Gucy2d (Guanylate cyclase D) in Mus musculus

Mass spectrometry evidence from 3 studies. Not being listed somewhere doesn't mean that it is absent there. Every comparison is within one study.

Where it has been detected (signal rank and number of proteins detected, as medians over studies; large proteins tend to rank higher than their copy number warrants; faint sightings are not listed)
1-cell embryo — no. 1600 of 2500 (1 study)
colon — no. 2500 of 3900 (1 study)
cortex — no. 4400 of 6700 (1 study)